# Cricetulus griseus I79_008041 Tropomyosin alpha-3 chain

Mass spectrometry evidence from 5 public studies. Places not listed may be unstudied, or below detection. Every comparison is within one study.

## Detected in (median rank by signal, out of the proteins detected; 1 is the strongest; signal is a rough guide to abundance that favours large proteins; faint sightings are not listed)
- CHO-K1 cells: #160 of 4400 (3 studies, 39 to 910)
- CHO-K1GS cells: #420 of 4700 (1 study)

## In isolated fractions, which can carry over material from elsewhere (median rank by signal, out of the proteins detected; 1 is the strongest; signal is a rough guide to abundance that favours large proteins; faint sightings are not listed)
- CHO cells, culture medium: #63 of 1400 (1 study)
- CHO cells, subcellular fractions pooled: #250 of 4600 (1 study)